== mrps18c (Small ribosomal subunit protein bS18m), Danio rerio ==

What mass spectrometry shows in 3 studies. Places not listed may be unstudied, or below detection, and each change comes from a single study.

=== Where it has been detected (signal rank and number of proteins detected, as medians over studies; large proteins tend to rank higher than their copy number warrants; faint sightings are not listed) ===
larval trunk | rank 2300 of 5700 (1 study)
ventricle | rank 2700 of 5000 (1 study)
atrium | rank 3100 of 5300 (1 study)
PAC2 cells | rank 3900 of 6400 (1 study)

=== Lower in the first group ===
day 18 (early stationary phase) vs day 7 (mid-exponential phase), in zebrafish PAC2 embryonic cell line cultured cells: 1.6x (n=3)